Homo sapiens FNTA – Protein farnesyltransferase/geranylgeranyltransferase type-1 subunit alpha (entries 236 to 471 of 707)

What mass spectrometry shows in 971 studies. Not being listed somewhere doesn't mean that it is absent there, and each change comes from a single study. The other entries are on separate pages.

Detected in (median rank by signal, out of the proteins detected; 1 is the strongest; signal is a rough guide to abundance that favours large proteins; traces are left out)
- breast tumor	no. 2000 of 4400 (6 studies, 1400 to 3000)
- U937 cells	no. 2300 of 5800 (5 studies, 2100 to 4100)
- monocytes	no. 1600 of 2900 (4 studies, 1400 to 2500)
- endothelial cells	no. 2000 of 4300 (1 study)
- renal proximal tubular epithelial cells	no. 2600 of 7500 (1 study)
- fibroblasts	no. 2500 of 6800 (5 studies, 2000 to 3900)
- A1847 cells	no. 2000 of 4400 (1 study)
- MCF10A cells	no. 2300 of 6000 (8 studies, middle half 2200 to 2600)
- RT-112 cells	no. 1500 of 2600 (1 study)
- HPAC cells	no. 1900 of 4100 (2 studies, 1400 to 2500)
- coronary artery smooth muscle cells	no. 1800 of 3600 (2 studies, 1700 to 1900)
- A549-ACE2 cells (Homo sapiens with Severe acute respiratory syndrome coronavirus 2)	no. 2300 of 5700 (3 studies, 2000 to 3100)
- peripheral blood mononuclear cells	no. 2300 of 5900 (5 studies, 1200 to 2600)
- LX-2 cells	no. 2600 of 7300 (2 studies)
- renal proximal tubular epithelial cells (Homo sapiens with BK polyomavirus)	no. 2600 of 7500 (1 study)
- SD-1 cells	no. 2300 of 5700 (1 study)
- trophoblast stem cells	no. 2200 of 5200 (2 studies, 1900 to 2500)
- HCC1937 cells	no. 1900 of 4100 (1 study)
- HepAD38 cells	no. 2000 of 4400 (1 study)
- JSQ-3 cells	no. 1700 of 3300 (1 study)
- SNU-C5 cells	no. 2700 of 8000 (1 study)
- LN-18 cells	no. 1500 of 2300 (1 study)
- carotid artery	no. 1400 of 2200 (1 study)
- CHLA-266 cells	no. 1600 of 2700 (1 study)
- adipocytes	no. 1900 of 3700 (2 studies, 1600 to 2200)
- Huh7 cells (Homo sapiens with Severe acute respiratory syndrome coronavirus 2)	no. 2700 of 7600 (1 study)
- A2780 cells	no. 2600 of 7300 (3 studies, 1700 to 2800)
- HEL92.1.7 cells	no. 2400 of 5800 (1 study)
- COR-L24 cells	no. 2900 of 8500 (1 study)
- chronic lymphocytic leukemia cells	no. 1900 of 3800 (3 studies, 1500 to 2400)
- tonsil	no. 2200 of 5000 (1 study)
- ovarian clear cell carcinoma cells	no. 2400 of 6100 (1 study)
- mesenchymal stem cells	no. 2300 of 5400 (2 studies, 2100 to 2500)
- HFFF-TERT fibroblasts (Homo sapiens with human cytomegalovirus)	no. 2400 of 5800 (1 study)
- iPSC-derived podocytes	no. 1800 of 3400 (1 study)
- fibroblasts (Homo sapiens with Murine respirovirus)	no. 2700 of 7300 (1 study)
- HepG2 cells	no. 2600 of 7200 (15 studies, middle half 1800 to 3000)
- OCI-AML5 cells	no. 2400 of 5900 (1 study)
- myotubes	no. 1800 of 3500 (2 studies, 1300 to 2400)
- kidney tubulointerstitium	no. 2600 of 6800 (1 study)
- cerebral cortex	no. 2300 of 5500 (4 studies, 2000 to 3900)
- cardiac organoids	no. 2300 of 5200 (2 studies, 2100 to 2400)
- rectal cancer	no. 2000 of 4000 (1 study)
- B cells	no. 2200 of 4900 (2 studies, 670 to 3700)
- mesangial cells	no. 2600 of 6800 (1 study)
- olfactory neuroepithelial cells	no. 1700 of 2900 (1 study)
- A549-ACE2 cells	no. 2400 of 5700 (3 studies, 2100 to 3000)
- colon goblet cells	no. 2600 of 6800 (1 study)
- liver	no. 2200 of 4900 (15 studies, middle half 2000 to 2700)
- perirhinal cortex	no. 2200 of 4900 (1 study)
- HCT116 cells	no. 2400 of 6000 (25 studies, middle half 2100 to 3200)
- liver metastasis	no. 2600 of 7000 (1 study)
- SK-BR-3 cells	no. 2300 of 5600 (3 studies, 2300 to 3800)
- H1299 cells	no. 2700 of 7300 (3 studies, 2000 to 2800)
- HPNE cells	no. 2200 of 4900 (1 study)
- circulating osteoprogenitor cells	no. 1700 of 2900 (1 study)
- pancreas	no. 2500 of 6200 (3 studies, 1000 to 2500)
- colorectal tumor	no. 2200 of 5100 (4 studies, 1600 to 3200)
- white matter	no. 2300 of 5200 (2 studies, 1800 to 2800)
- brain	no. 2300 of 5100 (3 studies, 1500 to 2800)
- HT-29 cells	no. 3000 of 9100 (3 studies, 2900 to 3800)
- OCI-AML3 cells	no. 2100 of 4300 (3 studies, 1700 to 2300)
- umbilical vein endothelial cells	no. 2400 of 5600 (4 studies, 1600 to 2700)
- ALL-SIL cells	no. 1800 of 3300 (1 study)
- CD8+ T cell clones	no. 1700 of 2800 (1 study)
- granulosa cells	no. 2300 of 5200 (2 studies, 2200 to 2400)
- monocytes (Homo sapiens with Zika virus)	no. 1700 of 2800 (1 study)
- cortical organoids	no. 2200 of 4800 (3 studies, 1700 to 3000)
- lung	no. 2400 of 5800 (5 studies, 1600 to 3000)
- iPSC-derived midbrain dopaminergic neurons	no. 2600 of 6800 (2 studies, 2500 to 2700)
- cytotrophoblast progenitor cells	no. 1700 of 2900 (1 study)
- H226 cells	no. 1800 of 3100 (1 study)
- NCI-H1568 cells	no. 2700 of 7200 (1 study)
- GP2d cells	no. 2600 of 6700 (1 study)
- HEK293 cells	no. 2700 of 6800 (36 studies, middle half 2300 to 3300)
- HEK293T cells	no. 2500 of 6200 (31 studies, middle half 2000 to 3100)
- activated CD4+ T cells	no. 1900 of 3400 (1 study)
- lymphoblastoid cells	no. 1900 of 3600 (2 studies, 1200 to 2600)
- BT-549 cells	no. 2700 of 7000 (3 studies, 1100 to 3500)
- pericytes (Homo sapiens with Human immunodeficiency virus 1 with Severe acute respiratory syndrome coronavirus 2)	no. 2600 of 6500 (1 study)
- SeAx cells	no. 1900 of 3500 (1 study)
- substantia nigra	no. 2300 of 5000 (2 studies, 1700 to 2800)
- EGI-1 cells	no. 2500 of 5800 (1 study)
- HMEC-1 cells	no. 1900 of 3300 (1 study)
- U-87 MG cells	no. 2800 of 7400 (3 studies, 1300 to 3300)
- LN-229 cells	no. 1700 of 2900 (1 study)
- pancreatic cancer cells	no. 2700 of 7000 (2 studies, 2100 to 3400)
- SQ20B cells	no. 1800 of 3200 (1 study)
- olfactory bulb	no. 1800 of 3000 (2 studies, 1300 to 2200)
- iPS cells	no. 2000 of 3800 (4 studies, 1700 to 2100)
- brain microvascular endothelial cells	no. 2300 of 4900 (5 studies, 1500 to 2300)
- soleus muscle	no. 2200 of 4700 (2 studies, 1400 to 3000)
- NIH:OVCAR-3 cells	no. 2300 of 4900 (1 study)
- SH-SY5Y cells	no. 2800 of 7500 (10 studies, middle half 2500 to 3100)
- pheochromocytoma cells	no. 2000 of 3600 (1 study)
- pericytes (Homo sapiens with Severe acute respiratory syndrome coronavirus 2)	no. 2600 of 6500 (1 study)
- colon mucosa	no. 2100 of 4200 (3 studies, 1900 to 3200)
- RCC4 cells	no. 2600 of 6300 (1 study)
- SIG-M5 cells	no. 2500 of 5800 (1 study)
- ARPE-19 cells	no. 2600 of 6600 (2 studies, 2200 to 3100)
- iPSC-derived macrophages	no. 2200 of 4500 (4 studies, 1400 to 2900)
- ML-2 cells	no. 2500 of 5800 (1 study)
- aortic valve	no. 2000 of 3800 (1 study)
- K562 cells	no. 2500 of 5900 (23 studies, middle half 2100 to 2900)
- SW1990 cells	no. 2700 of 7000 (1 study)
- SK-N-BE(2)-C cells	no. 2300 of 4700 (1 study)
- 22Rv1 cells	no. 2400 of 5200 (7 studies, 1800 to 4300)
- skin fibroblasts	no. 2200 of 4500 (6 studies, 1700 to 4000)
- kidney cortex	no. 2600 of 6200 (1 study)
- trophectoderm-like cells	no. 3100 of 8600 (1 study)
- WaGa cells (Homo sapiens with Merkel cell polyomavirus)	no. 2100 of 4200 (1 study)
- SK-MEL-147 cells	no. 3000 of 8000 (1 study)
- RERF-LC-KJ cells	no. 1900 of 3300 (1 study)
- retinal pigment epithelium	no. 2800 of 7100 (1 study)
- BJ fibroblasts	no. 1700 of 2500 (1 study)
- cardiac fibroblasts	no. 1900 of 3200 (2 studies, 1600 to 2100)
- dental pulp stem cells	no. 2200 of 4400 (1 study)
- OV81.2 cells	no. 2800 of 7200 (1 study)
- interventricular septum	no. 2500 of 5400 (1 study)
- KBM-7 cells	no. 2900 of 7500 (1 study)
- entorhinal cortex	no. 2300 of 4800 (1 study)
- bone marrow mesenchymal progenitor cells	no. 2000 of 3500 (1 study)
- MRC-5 cells	no. 2300 of 4700 (2 studies, 1500 to 3100)
- SEM cells	no. 3000 of 8100 (1 study)
- right atrium	no. 2400 of 5200 (2 studies, 2300 to 2500)
- iPSC-derived midbrain progenitor cells	no. 2700 of 6700 (1 study)
- AGS cells	no. 2400 of 5300 (3 studies, 1900 to 2700)
- cartilage chondrocytes	no. 1900 of 3100 (1 study)
- Huh7 cells	no. 3000 of 7900 (6 studies, 2300 to 4700)
- Caco-2 cells (Homo sapiens with Severe acute respiratory syndrome coronavirus 2)	no. 2400 of 5200 (3 studies, 2000 to 3100)
- 2102Ep cells	no. 1900 of 3200 (1 study)
- induced pluripotent stem cells	no. 3000 of 7800 (13 studies, middle half 2500 to 3700)
- GAMG cells	no. 2800 of 7000 (2 studies, 2600 to 3000)
- KGN cells	no. 2200 of 4100 (3 studies, 1700 to 2200)
- LOUCY cells	no. 2000 of 3600 (1 study)
- pericytes	no. 2700 of 6500 (1 study)
- foreskin fibroblasts	no. 2400 of 5100 (2 studies, 2100 to 2800)
- cerebellum	no. 2100 of 3800 (1 study)
- kidney	no. 2100 of 3900 (5 studies, 1900 to 4300)
- THP-1 cells (Homo sapiens with Semliki Forest virus)	no. 2400 of 4900 (1 study)
- prostate	no. 1700 of 2500 (3 studies, 1500 to 2600)
- Panc 10.05 cells	no. 2500 of 5500 (1 study)
- pleura	no. 2500 of 5500 (1 study)
- dermal microvascular endothelial cells	no. 2800 of 6700 (2 studies, 1900 to 3700)
- AC16 cells	no. 2800 of 6500 (2 studies, 2600 to 2900)
- Caco-2 cells	no. 2500 of 5200 (5 studies, 1600 to 3000)
- iPSC-derived dopaminergic neurons	no. 3200 of 8800 (1 study)
- 92-1 cells	no. 1900 of 2900 (1 study)
- MDA-MB-415 cells	no. 2200 of 4000 (1 study)
- low-density neutrophils	no. 2000 of 3200 (1 study)
- HL-60 cells	no. 2600 of 5500 (4 studies, 2000 to 2800)
- high-grade glioma	no. 2300 of 4600 (1 study)
- PEER cells	no. 2000 of 3400 (1 study)
- SK-N-BE(2) cells	no. 2800 of 6600 (2 studies, 2600 to 3000)
- peripheral blood AML blasts	no. 2600 of 5500 (1 study)
- gingival crevicular fluid (Homo sapiens with microbial community)	no. 1700 of 2500 (1 study)
- Huh7 xenograft tumor (Homo sapiens with Mus musculus)	no. 2300 of 4400 (1 study)
- SK-HEP-1 cells	no. 2100 of 3600 (1 study)
- SUP-T1 cells	no. 1900 of 3100 (1 study)
- dermal fibroblasts	no. 2700 of 5800 (7 studies, 2000 to 3900)
- PNT1A cells	no. 2500 of 5300 (1 study)
- HPB-ALL cells	no. 2000 of 3200 (1 study)
- HFF-1 cells	no. 3000 of 7200 (2 studies, 2400 to 3500)
- SET-2 cells	no. 2700 of 5900 (1 study)
- intrahepatic cholangiocarcinoma cell lines	no. 1800 of 2700 (1 study)
- blood platelets	no. 2100 of 3700 (2 studies, 2000 to 2200)
- DLD-1 cells	no. 2600 of 5600 (6 studies, 1800 to 3300)
- temporal artery	no. 2300 of 4200 (1 study)
- premotor cortex	no. 2100 of 3700 (1 study)
- SW1463 cells	no. 3300 of 8600 (1 study)
- A431 cells	no. 3100 of 7900 (3 studies, 1600 to 3800)
- stem cell-derived cerebral organoids	no. 2600 of 5600 (1 study)
- SK-MEL-28 cells	no. 3700 of 11000 (1 study)
- Kasumi-1 cells	no. 2700 of 5900 (1 study)
- SKOV3-IP1 cells	no. 2800 of 6300 (1 study)
- Hs 578T cells	no. 2700 of 5600 (2 studies, 1600 to 3700)
- C3A cells	no. 2100 of 3400 (1 study)
- pancreatic ductal adenocarcinoma xenograft (Homo sapiens with Mus musculus)	no. 1900 of 2800 (1 study)
- NT2-D1 cells	no. 2500 of 4800 (1 study)
- SW48 cells	no. 2100 of 3400 (1 study)
- induced regulatory T cells	no. 2100 of 3500 (1 study)
- fibroblasts (Homo sapiens with human cytomegalovirus)	no. 2900 of 6600 (1 study)
- OE19 cells	no. 2000 of 3200 (1 study)
- MDA-MB-468 cells	no. 3300 of 8800 (2 studies, 2400 to 4300)
- A549-hACE2 cells	no. 2900 of 6700 (1 study)
- 2-cell embryo	no. 2800 of 6100 (1 study)
- MIA PaCa-2 cells	no. 2800 of 6100 (7 studies, 2100 to 3600)
- cancer cell lines	no. 3000 of 6900 (2 studies, 1400 to 4600)
- internal thoracic artery endothelial cells	no. 2000 of 3000 (1 study)
- SNU-387 cells	no. 2800 of 6300 (2 studies, 1900 to 3800)
- A431/CCKBR cells	no. 2100 of 3500 (1 study)
- MUTZ-3 cells	no. 2300 of 4200 (1 study)
- A549-hACE2 cells (Homo sapiens with Severe acute respiratory syndrome coronavirus 2)	no. 2900 of 6700 (1 study)
- SUM159PT cells	no. 2700 of 5600 (5 studies, 2100 to 3500)
- VCaP cells	no. 2800 of 6300 (2 studies, 2600 to 3100)
- HFFF-TERT fibroblasts (Homo sapiens with Vaccinia virus)	no. 3000 of 6900 (2 studies, 2300 to 3700)
- anterior lens capsule	no. 2700 of 5500 (1 study)
- HBEC3-KT cells	no. 2500 of 4600 (1 study)
- Calu-3 cells (Homo sapiens with Severe acute respiratory syndrome coronavirus 2)	no. 3100 of 7400 (4 studies, 2000 to 3800)
- MOLT-16 cells	no. 2100 of 3400 (1 study)
- platelets	no. 2200 of 3500 (4 studies, 2000 to 2600)
- cerebral organoids	no. 2800 of 6100 (7 studies, 1300 to 4500)
- lung tumor	no. 2700 of 5700 (4 studies, 1300 to 4600)
- NB4 cells	no. 2500 of 4900 (2 studies, 2200 to 2900)
- OVCAR-3 cells	no. 3400 of 8700 (2 studies, 2600 to 4100)
- H460 cells	no. 2900 of 6500 (1 study)
- tumor-associated macrophages	no. 2500 of 4700 (2 studies, 1000 to 4000)
- U2OS cells	no. 3000 of 6600 (12 studies, middle half 2200 to 3700)
- A549 cells (Homo sapiens with Simian adenovirus Y25 with Severe acute respiratory syndrome coronavirus 2)	no. 2900 of 6400 (1 study)
- meibomian gland carcinoma cells	no. 2200 of 3800 (1 study)
- liver sinusoidal endothelial cells	no. 3000 of 6800 (1 study)
- left atrium	no. 2700 of 5300 (1 study)
- HSB-2 cells	no. 2100 of 3300 (1 study)
- craniopharyngioma	no. 2700 of 5300 (1 study)
- thyroid gland	no. 2400 of 4100 (2 studies, 2100 to 2600)
- dentate gyrus	no. 2600 of 4900 (1 study)
- glioma stem cells	no. 3400 of 8500 (2 studies, 3000 to 3800)
- U251 cells	no. 3000 of 6600 (2 studies, 2700 to 3300)
- exocrine pancreas parenchyma	no. 2800 of 5900 (1 study)
- intestinal organoid monolayers (Homo sapiens with microbial community)	no. 2900 of 6300 (1 study)
- colon	no. 2500 of 4600 (4 studies, 1300 to 2800)
- KM12C cells	no. 3000 of 6800 (1 study)
- HFFF-TERT fibroblasts	no. 3100 of 6900 (2 studies, 2400 to 3800)
- valve interstitial cells	no. 3200 of 7600 (1 study)
- HCCLM3 cells	no. 2800 of 5800 (1 study)
- endometrium	no. 2300 of 4000 (1 study)
- keratinocytes	no. 2400 of 4200 (3 studies, 2100 to 2900)
- P12-ICHIKAWA cells	no. 2200 of 3300 (1 study)
- embryonic stem cells	no. 3200 of 7200 (5 studies, 2500 to 4200)
- AsPC-1 cells	no. 2700 of 5300 (2 studies, 2700 to 2800)
- Flp-In T-REx 293 cells	no. 3400 of 8300 (1 study)
- HGEK-16 gingival keratinocytes (Homo sapiens with Aggregatibacter actinomycetemcomitans)	no. 2200 of 3300 (1 study)
- MDA-MB-231 cells	no. 2700 of 5300 (20 studies, middle half 2200 to 3100)
- SW620 cells	no. 3100 of 6800 (3 studies, 2200 to 4100)
- SCC61 cells	no. 2200 of 3300 (1 study)
- epidermal keratinocytes	no. 2200 of 3400 (2 studies, 2000 to 2400)